== RHTO_03740 60S ribosomal protein, Rhodotorula toruloides ==

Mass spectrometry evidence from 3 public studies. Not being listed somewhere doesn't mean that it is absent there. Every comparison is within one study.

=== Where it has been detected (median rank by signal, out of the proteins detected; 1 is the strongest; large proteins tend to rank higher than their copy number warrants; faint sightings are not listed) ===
  cultured cells; #840 of 2800 (3 studies, 410 to 1300)

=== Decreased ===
  xylose vs glucose as sole carbon source — Rhodotorula toruloides CBS 14 cells grown in batch bioreactor cultures under nitrogen limitation — 1.9x (n=3)
  120 h stationary phase vs 48 h exponential phase — Rhodotorula toruloides cells grown on xylose in batch bioreactors — 2.6x (n=3)
  168 h late stationary phase vs 48 h exponential phase — Rhodotorula toruloides cells grown on xylose in batch bioreactors — 2.3x (n=3)